**Proteins co-purifying with FLAG-tagged VRN1 from crosslinked nuclei of Arabidopsis thaliana seedlings (transgenic line #24)**

VERNALIZATION1 (VRN1) is a plant B3-domain protein that binds DNA without sequence specificity and is needed for the cold-induced, Polycomb-mediated silencing of the floral repressor FLOWERING LOCUS C (FLC). Ten-day-old seedlings of the vrn1-4 mutant in a Col-0 background carrying an active FRIGIDA allele, complemented with VRN1-3xFLAG driven by its own promoter (line #24), were grown at 22 °C without cold and crosslinked with formaldehyde. Nuclei were purified, and the sonicated chromatin was immunoprecipitated with anti-FLAG antibody. Anti-FLAG immunoprecipitates from non-transgenic plants with the same FRI background served as the control.

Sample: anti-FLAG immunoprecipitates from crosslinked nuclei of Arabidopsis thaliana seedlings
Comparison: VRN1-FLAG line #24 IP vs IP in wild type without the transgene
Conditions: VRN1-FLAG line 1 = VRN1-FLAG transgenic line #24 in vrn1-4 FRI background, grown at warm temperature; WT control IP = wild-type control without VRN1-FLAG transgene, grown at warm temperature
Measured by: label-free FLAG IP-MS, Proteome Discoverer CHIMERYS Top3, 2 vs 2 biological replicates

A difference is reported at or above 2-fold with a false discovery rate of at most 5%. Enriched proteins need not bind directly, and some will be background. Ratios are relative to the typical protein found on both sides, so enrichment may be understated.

Of 2594 proteins compared, 34 were enriched.

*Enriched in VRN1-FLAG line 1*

| Gene | Protein name | Fold |
| --- | --- | --- |
| VRN1-flag |  | 110× |
| RRP5 | rRNA biogenesis protein RRP5 | 20× |
| SWA2 | Protein SLOW WALKER 2 | 15× |
| PPAN | Peter Pan-like protein | 14× |
| At2g21440 | RNA-binding (RRM/RBD/RNP motifs) family protein | 11× |
| At5g05210 | Surfeit locus protein 6 | 11× |
| NOC3 | Nucleolar complex-associated protein 3 | 11× |
| AT5G64420.1 | DNA polymerase V family | 11× |
| PWP2 | Periodic tryptophan protein 2 | 10× |
| APUM24 | Pumilio homolog 24 | 10× |
| HDT3 | Histone deacetylase HDT3 | 9.3× |
| RH13 | DEAD-box ATP-dependent RNA helicase 13 | 8.3× |
| RH57 | DEAD-box ATP-dependent RNA helicase 57 | 8.3× |
| HDA15 | Histone deacetylase 15 | 8.1× |
| RPL7A | Large ribosomal subunit protein uL30z | 7.7× |
| NOP2A | 25S rRNA (cytosine-C(5))-methyltransferase NOP2A | 7.6× |
| SUVR5 | Histone-lysine N-methyltransferase SUVR5 | 7.5× |
| BOP1 | Ribosome biogenesis protein BOP1 homolog | 7× |
| NSUN5 | 25S rRNA (cytosine-C(5))-methyltransferase NSUN5 | 6.6× |
| At1g56110 | homolog of nucleolar protein NOP56 | 6× |
| At4g28450 | nucleotide binding | 5.7× |
| At4g25730 | FtsJ-like methyltransferase family protein | 5.4× |
| At2g30620 | Histone H1.2 | 5.2× |
| At2g37990 | Ribosome biogenesis regulatory protein homolog | 4.9× |
| NOP5-2 | Probable nucleolar protein 5-2 | 4.2× |
| BRIX1-2 | Ribosome biogenesis protein BRX1 homolog 2 | 4× |
| NOP5-1 | Probable nucleolar protein 5-1 | 4× |
| DF1 | Trihelix transcription factor DF1 | 4× |
| GTL1 | Trihelix transcription factor GTL1 | 3.8× |
| CBF5 | H/ACA ribonucleoprotein complex subunit 4 | 3.6× |
| AT4G15020.2 | hAT transposon superfamily | 3.5× |
| PES | Pescadillo homolog | 3.5× |
| At4g30220 | Probable small nuclear ribonucleoprotein F | 3.1× |
| RH51 | DEAD-box ATP-dependent RNA helicase 51 | 2.9× |

Besides the bait itself, the most enriched proteins are largely nucleolar factors of ribosome biogenesis and rRNA processing, such as RRP5, PWP2, NOC3, BOP1, pescadillo and NOP5/NOP56 homologues. The plant-specific HD2-type deacetylase HDT3, the deacetylase HDA15 and the histone methyltransferase SUVR5 also co-purify, consistent with a chromatin-associated role. Because the tissue was crosslinked before immunoprecipitation, co-purifying proteins may be indirect chromatin neighbours and not only direct binding partners.